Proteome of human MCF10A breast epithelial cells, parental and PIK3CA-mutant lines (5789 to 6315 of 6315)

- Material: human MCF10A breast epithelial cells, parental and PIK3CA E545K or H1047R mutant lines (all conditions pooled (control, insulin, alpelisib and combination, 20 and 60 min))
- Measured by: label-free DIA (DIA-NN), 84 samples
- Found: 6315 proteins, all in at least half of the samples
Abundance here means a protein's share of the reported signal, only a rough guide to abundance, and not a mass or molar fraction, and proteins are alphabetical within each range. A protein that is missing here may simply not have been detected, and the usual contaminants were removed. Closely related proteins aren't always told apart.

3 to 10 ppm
ABL2 (Tyrosine-protein kinase ABL2); ADGRA3 (Adhesion G protein-coupled receptor A3); ADISSP (Adipose-secreted signaling protein); AFAP1L2 (Actin filament-associated protein 1-like 2); AGO1 (Protein argonaute-1); AGPAT4 (1-acyl-sn-glycerol-3-phosphate acyltransferase delta); AKTIP (AKT-interacting protein); ANKRD11 (Ankyrin repeat domain-containing protein 11); ANO8 (Anoctamin-8); APC (Adenomatous polyposis coli protein); ARG2 (Arginase-2, mitochondrial); ARHGAP18 (Rho GTPase-activating protein 18); ARHGAP45 (Rho GTPase-activating protein 45); ARIH2 (E3 ubiquitin-protein ligase ARIH2); ASAP1 (Arf-GAP with SH3 domain, ANK repeat and PH domain-containing protein 1); ASPSCR1 (Tether containing UBX domain for GLUT4); ATG5 (Autophagy protein 5); ATM (Serine-protein kinase ATM); ATP9B (Probable phospholipid-transporting ATPase IIB); AVL9 (Late secretory pathway protein AVL9 homolog); B3GNT3 (N-acetyllactosaminide beta-1,3-N-acetylglucosaminyltransferase 3); BABAM1 (BRISC and BRCA1-A complex member 1); BCL6 (B-cell lymphoma 6 protein); BDH2 (Dehydrogenase/reductase SDR family member 6); BIN1 (Myc box-dependent-interacting protein 1).
BLTP1 (Bridge-like lipid transfer protein family member 1); BOK (Bcl-2-related ovarian killer protein); BORCS7 (BLOC-1-related complex subunit 7); BRD9 (Bromodomain-containing protein 9); BRWD1 (Bromodomain and WD repeat-containing protein 1); CAPN7 (Calpain-7); CCDC28A (Coiled-coil domain-containing protein 28A); CEMIP2 (Cell surface hyaluronidase CEMIP2); CENPK (Centromere protein K); CEP120 (Centrosomal protein of 120 kDa); CEP41 (Centrosomal protein of 41 kDa); CHUK (Inhibitor of nuclear factor kappa-B kinase subunit alpha); CIZ1 (Cip1-interacting zinc finger protein); CLN8 (Protein CLN8); CNEP1R1 (Nuclear envelope phosphatase-regulatory subunit 1); COQ10B (Coenzyme Q-binding protein COQ10 homolog B, mitochondrial); CRACDL (CRACD-like protein); CRELD1 (Protein disulfide isomerase CRELD1); CRY2 (Cryptochrome-2); CRYZL1 (Quinone oxidoreductase-like protein 1); CYRIA (CYFIP-related Rac1 interactor A); DCTN5 (Dynactin subunit 5); DDAH1 (N(G),N(G)-dimethylarginine dimethylaminohydrolase 1); DHX32 (Putative pre-mRNA-splicing factor ATP-dependent RNA helicase DHX32); DHX40 (Probable ATP-dependent RNA helicase DHX40).
DNAJC21 (DnaJ homolog subfamily C member 21); DNAJC25 (DnaJ homolog subfamily C member 25); DNMBP (Dynamin-binding protein); DSN1 (Kinetochore-associated protein DSN1 homolog); E2F3 (Transcription factor E2F3); EAF1 (ELL-associated factor 1); ECE1 (Endothelin-converting enzyme 1); ENSEMBL:ENSBTAP00000023055; FAM83D (Protein FAM83D); FAM83G (Protein FAM83G); FHIP1B (FHF complex subunit HOOK-interacting protein 1B); FNBP1L (Formin-binding protein 1-like); FUT3 (3-galactosyl-N-acetylglucosaminide 4-alpha-L-fucosyltransferase FUT3); GALNT14 (Polypeptide N-acetylgalactosaminyltransferase 14); GAS1 (Growth arrest-specific protein 1); GAS6 (Growth arrest-specific protein 6); GBP1 (Guanylate-binding protein 1); GEMIN2 (Gem-associated protein 2); GIT2 (ARF GTPase-activating protein GIT2); GSTCD (Glutathione S-transferase C-terminal domain-containing protein); HDAC6 (Protein deacetylase HDAC6); HID1 (Protein HID1); HMG20B (SWI/SNF-related matrix-associated actin-dependent regulator of chromatin subfamily E member 1-related); HPS5 (BLOC-2 complex member HPS5); HSPA12A (Heat shock 70 kDa protein 12A).
ICOSLG (ICOS ligand); IFIT5 (Interferon-induced protein with tetratricopeptide repeats 5); IFT20 (Intraflagellar transport protein 20 homolog); IFT27 (Intraflagellar transport protein 27 homolog); ING3 (Inhibitor of growth protein 3); INTS15 (Integrator complex subunit 15); IRX4 (Iroquois-class homeodomain protein IRX-4); ISYNA1 (Inositol-3-phosphate synthase 1); ITM2C (Integral membrane protein 2C); JPH1 (Junctophilin-1); KDM4A (Lysine-specific demethylase 4A); KIFC1 (Kinesin-like protein KIFC1); LCOR (Ligand-dependent corepressor); LPAR2 (Lysophosphatidic acid receptor 2); LRIF1 (Ligand-dependent nuclear receptor-interacting factor 1); LRRC41 (Leucine-rich repeat-containing protein 41); LTBP3 (Latent-transforming growth factor beta-binding protein 3); MAF1 (Repressor of RNA polymerase III transcription MAF1 homolog); MAP3K7 (Mitogen-activated protein kinase kinase kinase 7); MCRIP2 (MAPK regulated corepressor interacting protein 2); MCRS1 (Microspherule protein 1); MED9 (Mediator of RNA polymerase II transcription subunit 9); MGA (MAX gene-associated protein); MLH1 (DNA mismatch repair protein Mlh1); MRFAP1 (MORF4 family-associated protein 1).
MRTFB (Myocardin-related transcription factor B); MTMR12 (Myotubularin-related protein 12); MTMR14 (Phosphatidylinositol-3,5-bisphosphate 3-phosphatase MTMR14); MTNAP1 (Mitochondrial nucleoid-associated protein 1); MTRF1 (Peptide chain release factor 1, mitochondrial); MYEF2 (Myelin expression factor 2); NCAPD3 (Condensin-2 complex subunit D3); NCOA4 (Nuclear receptor coactivator 4); NDEL1 (Nuclear distribution protein nudE-like 1); NEO1 (Neogenin); NFATC2IP (NFATC2-interacting protein); NGRN (Neugrin); NSD1 (Histone-lysine N-methyltransferase, H3 lysine-36 specific); NUB1 (NEDD8 ultimate buster 1); NUDT4B/NUDT4 (Diphosphoinositol polyphosphate phosphohydrolase NUDT4B); NUDT8 (Mitochondrial coenzyme A diphosphatase NUDT8); OBSL1 (Obscurin-like protein 1); OTUD7B (OTU domain-containing protein 7B); P3H4 (Endoplasmic reticulum protein SC65); PCIF1 (mRNA (2'-O-methyladenosine-N(6)-)-methyltransferase); PDCD7 (Programmed cell death protein 7); PDK4 ([Pyruvate dehydrogenase (acetyl-transferring)] kinase isozyme 4, mitochondrial); PET117 (Protein PET117 homolog, mitochondrial); PEX26 (Peroxisome assembly protein 26); PHLDB3 (Pleckstrin homology-like domain family B member 3).
PIBF1 (Progesterone-induced-blocking factor 1); PIK3CB (Phosphatidylinositol 4,5-bisphosphate 3-kinase catalytic subunit beta isoform); PINX1 (PIN2/TERF1-interacting telomerase inhibitor 1); PKN1 (Serine/threonine-protein kinase N1); PLXNA3 (Plexin-A3); PNPLA2 (Patatin-like phospholipase domain-containing protein 2); POLA1 (DNA polymerase alpha catalytic subunit); POLR3H (DNA-directed RNA polymerase III subunit RPC8); PPIP5K2 (Inositol hexakisphosphate and diphosphoinositol-pentakisphosphate kinase 2); PRAG1 (Inactive tyrosine-protein kinase PRAG1); PRIM2 (DNA primase large subunit); PRKAG2 (5'-AMP-activated protein kinase subunit gamma-2); PROCR (Endothelial protein C receptor); PRPSAP2 (Phosphoribosyl pyrophosphate synthase-associated protein 2); PRR14L (Protein PRR14L); RABEP1 (Rab GTPase-binding effector protein 1); RDH10 (Retinol dehydrogenase 10); RGS12 (Regulator of G-protein signaling 12); RIPK2 (Receptor-interacting serine/threonine-protein kinase 2); RLF (Zinc finger protein Rlf); RNASEH2C (Ribonuclease H2 subunit C); RNFT1 (E3 ubiquitin-protein ligase RNFT1); RPAP1 (RNA polymerase II-associated protein 1); RPIA (Ribose-5-phosphate isomerase); RPS6KB2 (Ribosomal protein S6 kinase beta-2).
SAAL1 (Protein SAAL1); SAYSD1 (SAYSvFN domain-containing protein 1); SCNN1B (Epithelial sodium channel subunit beta); SDHAF2 (Succinate dehydrogenase assembly factor 2, mitochondrial); SELENOM (Selenoprotein M); SHROOM2 (Protein Shroom2); SIKE1 (Suppressor of IKBKE 1); SIRT1 (NAD-dependent protein deacetylase sirtuin-1); SLC22A15 (Solute carrier family 22 member 15); SLC9A8 (Sodium/hydrogen exchanger 8); SLCO4A1 (Solute carrier organic anion transporter family member 4A1); SMARCD3 (SWI/SNF-related matrix-associated actin-dependent regulator of chromatin subfamily D member 3); SMG1 (Serine/threonine-protein kinase SMG1); SMG7 (Nonsense-mediated mRNA decay factor SMG7); SMIM13 (Small integral membrane protein 13); SNRNP48 (U11/U12 small nuclear ribonucleoprotein 48 kDa protein); SNX14 (Sorting nexin-14); SP140L (Nuclear body protein SP140-like protein); SPC25 (Kinetochore protein Spc25); SRGAP3 (SLIT-ROBO Rho GTPase-activating protein 3); ST3GAL1 (CMP-N-acetylneuraminate-beta-galactosamide-alpha-2,3-sialyltransferase 1); STK11 (Serine/threonine-protein kinase STK11); STK38 (Serine/threonine-protein kinase 38); SUZ12 (Polycomb protein SUZ12); SYBU (Syntabulin).
TAF1 (Transcription initiation factor TFIID subunit 1); TARS3 (Threonine--tRNA ligase 2, cytoplasmic); TATDN2 (3'-5' RNA nuclease TATDN2); TATDN3 (Deoxyribonuclease TATDN3); TBC1D8 (TBC1 domain family member 8); TCEAL3 (Transcription elongation factor A protein-like 3); TELO2 (Telomere length regulation protein TEL2 homolog); TFPT (TCF3 fusion partner); THAP4 (Peroxynitrite isomerase THAP4); TLK1 (Serine/threonine-protein kinase tousled-like 1); TMEM62 (Transmembrane protein 62); TNIP1 (TNFAIP3-interacting protein 1); TOP3A (DNA topoisomerase 3-alpha); TRAF2 (TNF receptor-associated factor 2); TRIM5 (Tripartite motif-containing protein 5); TRPM7 (Transient receptor potential cation channel subfamily M member 7); TSC22D4 (TSC22 domain family protein 4); TSPYL2 (Testis-specific Y-encoded-like protein 2); TTC22 (Tetratricopeptide repeat protein 22); TWNK (Twinkle mtDNA helicase); UBE2J2 (Ubiquitin-conjugating enzyme E2 J2); UBL7 (Ubiquitin-like protein 7); UBN2 (Ubinuclein-2); UBR1 (E3 ubiquitin-protein ligase UBR1); UGT1A6 (UDP-glucuronosyltransferase 1A6).
ULBP3 (UL16-binding protein 3); UMAD1 (UBAP1-MVB12-associated (UMA)-domain containing protein 1); USP28 (Ubiquitin carboxyl-terminal hydrolase 28); UST (Uronyl 2-sulfotransferase); VANGL2 (Vang-like protein 2); VSIR (V-type immunoglobulin domain-containing suppressor of T-cell activation); WASF3 (Actin-binding protein WASF3); WDR45B (WD repeat domain phosphoinositide-interacting protein 3); WRAP53 (Telomerase Cajal body protein 1); XPR1 (Solute carrier family 53 member 1); YJU2 (Splicing factor YJU2); ZBTB11 (Zinc finger and BTB domain-containing protein 11); ZBTB41 (Zinc finger and BTB domain-containing protein 41); ZFYVE1 (Zinc finger FYVE domain-containing protein 1); ZNF316 (Zinc finger protein 316); ZNF428 (Zinc finger protein 428); ZNF888 (Zinc finger protein 888); ZYG11B (Protein zyg-11 homolog B).

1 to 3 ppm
AAR2 (Protein AAR2 homolog); ABCA2 (ATP-binding cassette sub-family A member 2); ABCC5 (ATP-binding cassette sub-family C member 5); ABL1 (Tyrosine-protein kinase ABL1); ACSS1 (Acetyl-coenzyme A synthetase 2-like, mitochondrial); ADO (2-aminoethanethiol dioxygenase); AFAP1 (Actin filament-associated protein 1); AFTPH (Aftiphilin).
AGGF1 (Angiogenic factor with G patch and FHA domains 1); AGR2 (Anterior gradient protein 2 homolog); AGTPBP1 (Cytosolic carboxypeptidase 1); ANK2 (Ankyrin-2); ANLN (Anillin); AOC1 (Diamine oxidase [copper-containing]); AP4E1 (AP-4 complex subunit epsilon-1); AP5S1 (AP-5 complex subunit sigma-1).
AREL1 (Apoptosis-resistant E3 ubiquitin protein ligase 1); ARHGAP12 (Rho GTPase-activating protein 12); ARHGAP39 (Rho GTPase-activating protein 39); ARHGEF10L (Rho guanine nucleotide exchange factor 10-like protein); ARHGEF17 (Rho guanine nucleotide exchange factor 17); ARHGEF4 (Rho guanine nucleotide exchange factor 4); ARHGEF40 (Rho guanine nucleotide exchange factor 40); ARID4A (AT-rich interactive domain-containing protein 4A).
ARMC6 (Armadillo repeat-containing protein 6); ARNT (Aryl hydrocarbon receptor nuclear translocator); ASH1L (Histone-lysine N-methyltransferase ASH1L); ATF6B (Cyclic AMP-dependent transcription factor ATF-6 beta); ATG2B (Autophagy-related protein 2 homolog B); BCL2L11 (Bcl-2-like protein 11); BEND3 (BEN domain-containing protein 3); BLOC1S6 (Biogenesis of lysosome-related organelles complex 1 subunit 6).
BRAT1 (Integrator complex assembly factor BRAT1); C5orf22 (UPF0489 protein C5orf22); CACUL1 (CDK2-associated and cullin domain-containing protein 1); CAMK2B (Calcium/calmodulin-dependent protein kinase type II subunit beta); CASP10 (Caspase-10); CC2D1B (Coiled-coil and C2 domain-containing protein 1B); CCDC97 (Coiled-coil domain-containing protein 97); CDH2 (Cadherin-2).
CENPI (Centromere protein I); CEP192 (Centrosomal protein of 192 kDa); CEP250 (Centrosome-associated protein CEP250); CFAP298 (Cilia- and flagella-associated protein 298); CFAP36 (Cilia- and flagella-associated protein 36); CFLAR (CASP8 and FADD-like apoptosis regulator); CHD7 (Chromodomain-helicase-DNA-binding protein 7); CHM (Rab proteins geranylgeranyltransferase component A 1).
CHMP7 (Charged multivesicular body protein 7); CLEC16A (Protein CLEC16A); CLSTN1 (Calsyntenin-1); CMIP (C-Maf-inducing protein); CMTR1 (Cap-specific mRNA (nucleoside-2'-O-)-methyltransferase 1); CNK3/IPCEF1 (CNK3/IPCEF1 fusion protein); CNNM2 (Metal transporter CNNM2); CNOT4 (CCR4-NOT transcription complex subunit 4).
COMMD10 (COMM domain-containing protein 10); COMMD7 (COMM domain-containing protein 7); COP1 (E3 ubiquitin-protein ligase COP1); CRADD (Death domain-containing protein CRADD); CRCP (DNA-directed RNA polymerase III subunit RPC9); CSGALNACT2 (Chondroitin sulfate N-acetylgalactosaminyltransferase 2); CTIF (CBP80/20-dependent translation initiation factor); CYB5R4 (Cytochrome b5 reductase 4).
DCAF10 (DDB1- and CUL4-associated factor 10); DCAF11 (DDB1- and CUL4-associated factor 11); DDX59 (Probable ATP-dependent RNA helicase DDX59); DEF6 (Differentially expressed in FDCP 6 homolog); DENND6A (Protein DENND6A); DEPDC5 (GATOR1 complex protein DEPDC5); DGKQ (Diacylglycerol kinase theta); DHPS (Deoxyhypusine synthase).
DHRSX (Polyprenol dehydrogenase); DOCK1 (Dedicator of cytokinesis protein 1); DOCK8 (Dedicator of cytokinesis protein 8); DOP1B (Protein DOP1B); ELMO2 (Engulfment and cell motility protein 2); EPC1 (Enhancer of polycomb homolog 1); ERCC4 (DNA repair endonuclease XPF); ERCC6L (DNA excision repair protein ERCC-6-like).
ERICH5 (Glutamate-rich protein 5); ETV3 (ETS translocation variant 3); ETV6 (Transcription factor ETV6); EVI2B (Protein EVI2B); FAM120C (Constitutive coactivator of PPAR-gamma-like protein 2); FAM210B (Protein FAM210B, mitochondrial); FBXL16 (F-box/LRR-repeat protein 16); FBXO30 (F-box only protein 30).
FCHSD1 (F-BAR and double SH3 domains protein 1); FHIP1A (FHF complex subunit HOOK-interacting protein 1A); FOS (Protein c-Fos); FOXO1 (Forkhead box protein O1); FPGT (Fucose-1-phosphate guanylyltransferase); FRMD4B (FERM domain-containing protein 4B); FUT8 (Alpha-(1,6)-fucosyltransferase); GBP2 (Guanylate-binding protein 2).
GDPD1 (Lysophospholipase D GDPD1); GMIP (GEM-interacting protein); GPBP1L1 (Vasculin-like protein 1); GPRIN1 (G protein-regulated inducer of neurite outgrowth 1); GTF2IRD1 (General transcription factor II-I repeat domain-containing protein 1); GTSE1 (G2 and S phase-expressed protein 1); GXYLT1 (Glucoside xylosyltransferase 1); HBP1 (HMG box-containing protein 1).
HEATR6 (HEAT repeat-containing protein 6); HECTD4 (Probable E3 ubiquitin-protein ligase HECTD4); HMBS (Porphobilinogen deaminase); HOMEZ (Homeobox and leucine zipper protein Homez); HPF1 (Histone PARylation factor 1); ID1 (DNA-binding protein inhibitor ID-1); IKBKG (NF-kappa-B essential modulator); IMPACT (Protein IMPACT).
ING5 (Inhibitor of growth protein 5); IRF3 (Interferon regulatory factor 3); ITGA4 (Integrin alpha-4); ITPKB (Inositol-trisphosphate 3-kinase B); JAK2 (Tyrosine-protein kinase JAK2); JMJD1C (Probable JmjC domain-containing histone demethylation protein 2C); KCTD5 (BTB/POZ domain-containing protein KCTD5); KCTD9 (BTB/POZ domain-containing protein KCTD9).
KIF13A (Kinesin-like protein KIF13A); KIF3B (Kinesin-like protein KIF3B); KLHL36 (Kelch-like protein 36); KLHL9 (Kelch-like protein 9); KTI12 (Protein KTI12 homolog); LARP1B (La-related protein 1B); LCMT1 (Leucine carboxyl methyltransferase 1); LIAS (Lipoyl synthase, mitochondrial).
LIN37 (Protein lin-37 homolog); LIN54 (Protein lin-54 homolog); LRP11 (Low-density lipoprotein receptor-related protein 11); MACC1 (Metastasis-associated in colon cancer protein 1); MADD (MAP kinase-activating death domain protein); MALT1 (Mucosa-associated lymphoid tissue lymphoma translocation protein 1); MAN1A1 (Mannosyl-oligosaccharide 1,2-alpha-mannosidase IA); MB21D2 (Nucleotidyltransferase MB21D2).
MCOLN3 (Mucolipin-3); MEGF9 (Multiple epidermal growth factor-like domains protein 9); METAP1D (Methionine aminopeptidase 1D, mitochondrial); MGAT5 (Alpha-1,6-mannosylglycoprotein 6-beta-N-acetylglucosaminyltransferase A); MIB1 (E3 ubiquitin-protein ligase MIB1); MIGA2 (Mitoguardin 2); MNT (Max-binding protein MNT); MRNIP (MRN complex-interacting protein).
MSTO1 (Protein misato homolog 1); MTARC2 (Mitochondrial amidoxime reducing component 2); MTERF2 (Transcription termination factor 2, mitochondrial); NAA16 (N-alpha-acetyltransferase 16, NatA auxiliary subunit); NAT1 (Arylamine N-acetyltransferase 1); NAV1 (Neuron navigator 1); NBEAL1 (Neurobeachin-like protein 1); NCAPG2 (Condensin-2 complex subunit G2).
NCOA7 (Nuclear receptor coactivator 7); NECTIN3 (Nectin-3); NFYC (Nuclear transcription factor Y subunit gamma); NHEJ1 (Non-homologous end-joining factor 1); NISCH (Nischarin); NOS1AP (Carboxyl-terminal PDZ ligand of neuronal nitric oxide synthase protein); NRBP2 (Nuclear receptor-binding protein 2); NSUN3 (tRNA (cytosine(34)-C(5))-methyltransferase, mitochondrial).
NUDT1 (Oxidized purine nucleoside triphosphate hydrolase); NUDT16 (U8 snoRNA-decapping enzyme); OARD1 (ADP-ribose glycohydrolase OARD1); OGFOD1 (Prolyl 3-hydroxylase OGFOD1); ORC1 (Origin recognition complex subunit 1); PAK1 (Serine/threonine-protein kinase PAK 1); PBK (Lymphokine-activated killer T-cell-originated protein kinase); PCDH9 (Protocadherin-9).
PCNX3 (Pecanex-like protein 3); PDRG1 (p53 and DNA damage-regulated protein 1); PELO (Protein pelota homolog); PEX11A (Peroxisomal membrane protein 11A); PHKB (Phosphorylase b kinase regulatory subunit beta); PITX1 (Pituitary homeobox 1); PLAU (Urokinase-type plasminogen activator); PLCG2 (1-phosphatidylinositol 4,5-bisphosphate phosphodiesterase gamma-2).
PLEKHO2 (Pleckstrin homology domain-containing family O member 2); PLK1 (Serine/threonine-protein kinase PLK1); PMS2 (Mismatch repair endonuclease PMS2); POFUT2 (GDP-fucose protein O-fucosyltransferase 2); POLA2 (DNA polymerase alpha subunit B); PRKCE (Protein kinase C epsilon type); PRKCZ (Protein kinase C zeta type); PROSER1 (Proline and serine-rich protein 1).
PRXL2B (Prostamide/prostaglandin F synthase); PTGR1 (Prostaglandin reductase 1); PTP4A2 (Protein tyrosine phosphatase type IVA 2); PWWP2B (PWWP domain-containing protein 2B); PYURF (Protein preY, mitochondrial); QSER1 (Glutamine and serine-rich protein 1); R3HCC1 (R3H and coiled-coil domain-containing protein 1); R3HDM1 (R3H domain-containing protein 1).
RAD54L2 (Helicase ARIP4); RALGPS2 (Ras-specific guanine nucleotide-releasing factor RalGPS2); RAPGEF2 (Rap guanine nucleotide exchange factor 2); RAPGEFL1 (Rap guanine nucleotide exchange factor-like 1); RARRES1 (Retinoic acid receptor responder protein 1); REFSEQ:XP_585019; RFX7 (DNA-binding protein RFX7); RFXANK (DNA-binding protein RFXANK).
RGS3 (Regulator of G-protein signaling 3); RILPL1 (RILP-like protein 1); RLIM (E3 ubiquitin-protein ligase RLIM); RNF149 (E3 ubiquitin-protein ligase RNF149); RPAP2 (Putative RNA polymerase II subunit B1 CTD phosphatase RPAP2); RPUSD4 (Pseudouridylate synthase RPUSD4, mitochondrial); RUSC2 (AP-4 complex accessory subunit RUSC2); RWDD1 (RWD domain-containing protein 1).
RYBP (RING1 and YY1-binding protein); SECISBP2L (Selenocysteine insertion sequence-binding protein 2-like); SEPHS2 (Selenide, water dikinase 2); SEPTIN5 (Septin-5); SETD1B (Histone-lysine N-methyltransferase SETD1B); SH2B1 (SH2B adapter protein 1); SH3BP5L (SH3 domain-binding protein 5-like); SH3D19 (SH3 domain-containing protein 19).
SHROOM3 (Protein Shroom3); SIK3 (Serine/threonine-protein kinase SIK3); SLC22A4 (Solute carrier family 22 member 4); SLC35A1 (CMP-sialic acid transporter); SLC38A4 (Sodium-coupled neutral amino acid transporter 4); SMG9 (Nonsense-mediated mRNA decay factor SMG9); SPG11 (Spatacsin); SPICE1 (Spindle and centriole-associated protein 1).
SPPL2B (Signal peptide peptidase-like 2B); SRR (Serine racemase); STAT5B (Signal transducer and activator of transcription 5B); STK4 (Serine/threonine-protein kinase 4); SUFU (Suppressor of fused homolog); SULF2 (Extracellular sulfatase Sulf-2); SURF2 (Surfeit locus protein 2); TBC1D20 (TBC1 domain family member 20).
TBC1D2B (TBC1 domain family member 2B); TBC1D8B (TBC1 domain family member 8B); TCAF2 (TRPM8 channel-associated factor 2); TCTN2 (Tectonic-2); TENM4 (Teneurin-4); TFDP1 (Transcription factor Dp-1); TGS1 (Trimethylguanosine synthase); THAP12 (52 kDa repressor of the inhibitor of the protein kinase).
THUMPD3 (tRNA (guanine(6)-N(2))-methyltransferase THUMP3); TMEM94 (Transmembrane protein 94); TNFAIP8 (Tumor necrosis factor alpha-induced protein 8); TRAF3IP1 (TRAF3-interacting protein 1); TRAF4 (TNF receptor-associated factor 4); TRAF7 (E3 ubiquitin-protein ligase TRAF7); TRIM38 (E3 ubiquitin-protein ligase TRIM38); TSEN15 (tRNA-splicing endonuclease subunit Sen15).
TTC12 (Tetratricopeptide repeat protein 12); TTF2 (Transcription termination factor 2); TUBGCP5 (Gamma-tubulin complex component 5); TUBGCP6 (Gamma-tubulin complex component 6); TUSC2 (Tumor suppressor candidate 2); UBAP1 (Ubiquitin-associated protein 1); UBE3B (Ubiquitin-protein ligase E3B); UBR7 (Putative E3 ubiquitin-protein ligase UBR7).
USP11 (Ubiquitin carboxyl-terminal hydrolase 11); USP30 (Ubiquitin carboxyl-terminal hydrolase 30); USP32 (Ubiquitin carboxyl-terminal hydrolase 32); USP40 (Ubiquitin carboxyl-terminal hydrolase 40); VPS33B (Vacuolar protein sorting-associated protein 33B); VWA1 (von Willebrand factor A domain-containing protein 1); WDR81 (WD repeat-containing protein 81); XPO6 (Exportin-6).
ZBED6 (Zinc finger BED domain-containing protein 6); ZBTB1 (Zinc finger and BTB domain-containing protein 1); ZBTB4 (Zinc finger and BTB domain-containing protein 4); ZBTB40 (Zinc finger and BTB domain-containing protein 40); ZCCHC3 (Zinc finger CCHC domain-containing protein 3); ZFYVE9 (Zinc finger FYVE domain-containing protein 9); ZNF106 (Zinc finger protein 106); ZNF292 (Zinc finger protein 292).
ZNF451 (E3 SUMO-protein ligase ZNF451); ZNF618 (Zinc finger protein 618); ZNF791 (Zinc finger protein 791); ZNF845 (Zinc finger protein 845).

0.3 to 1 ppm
ADNP2 (Activity-dependent neuroprotector homeobox protein 2); ASB6 (Ankyrin repeat and SOCS box protein 6); CCT6B (T-complex protein 1 subunit zeta-2); CDCA2 (Cell division cycle-associated protein 2); CENPX (Centromere protein X); CFB (Complement factor B); CNTROB (Centrobin); CSF1 (Macrophage colony-stimulating factor 1); CTBS (Di-N-acetylchitobiase); DCLK1 (Serine/threonine-protein kinase DCLK1); ERICH1 (Glutamate-rich protein 1); ERVMER34-1 (Endogenous retroviral envelope protein HEMO); FBXO44 (F-box only protein 44); FER (Tyrosine-protein kinase Fer); KIF20A (Kinesin-like protein KIF20A); KLHL29 (Kelch-like protein 29); LTBP1 (Latent-transforming growth factor beta-binding protein 1); LYST (Lysosomal-trafficking regulator); Mgu (Uroporphyrinogen-III synthase); MKNK1 (MAP kinase-interacting serine/threonine-protein kinase 1); PDZD2 (PDZ domain-containing protein 2); PRKAB2 (5'-AMP-activated protein kinase subunit beta-2); SH2D4A (SH2 domain-containing protein 4A); SRD5A1 (3-oxo-5-alpha-steroid 4-dehydrogenase 1); TCP11L1 (T-complex protein 11-like protein 1); TGM2 (Protein-glutamine gamma-glutamyltransferase 2); TIMP2 (Metalloproteinase inhibitor 2); TSC1 (Hamartin); UAP1L1 (UDP-N-acetylhexosamine pyrophosphorylase-like protein 1).
VWA5A (von Willebrand factor A domain-containing protein 5A).

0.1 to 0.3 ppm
EGFL7 (Epidermal growth factor-like protein 7); NRIP1 (Nuclear receptor-interacting protein 1); TMCO4 (Transmembrane and coiled-coil domain-containing protein 4).